## Catalase X (katX) in Bacillus subtilis [P94377]

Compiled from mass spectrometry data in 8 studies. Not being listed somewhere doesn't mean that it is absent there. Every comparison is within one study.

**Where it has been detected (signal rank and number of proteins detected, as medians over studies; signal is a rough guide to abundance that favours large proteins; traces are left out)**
- spores [no. 35 of 1500 (2 studies, 18 to 52)]
- spores and germinating cells [no. 96 of 1500 (1 study)]
- cultured cells [no. 1100 of 1700 (3 studies, 110 to 1500)]
- pellicle biofilm [no. 1400 of 2500 (1 study)]

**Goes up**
- 3% ethanol (60 min) vs untreated [Bacillus subtilis PY79 wild-type cells]: 49× (n=3)
- 3% ethanol (60 min) vs untreated, in rsbRA/rsbS stop-codon strain [Bacillus subtilis PY79 cells with stop codons in rsbRA and rsbS and deletion of other stressosome components]: quantified only in Stop ethanol (n=3)
- transition phase vs late exponential phase, wild type [Bacillus subtilis 168 cells grown in LB]: 1.5× (n=4)
- transition phase vs late exponential phase, ymcA deletion [Bacillus subtilis 168 cells grown in LB]: 7.5× (n=4)
- transition phase vs late exponential phase, (p)ppGpp0 mutant [Bacillus subtilis 168 cells grown in LB]: 28× (n=4)
- transition phase vs late exponential phase, (p)ppGpp0 ymcA double mutant [Bacillus subtilis 168 cells grown in LB]: 18× (n=4)

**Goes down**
- ymcA deletion vs (p)ppGpp0 parent, late exponential phase [Bacillus subtilis 168 cells grown in LB]: 2.4× (n=4)
- 20 h vs 8 h of biofilm growth [pellicle biofilm of Bacillus subtilis NCIB 3610]: 6.5× (n=3)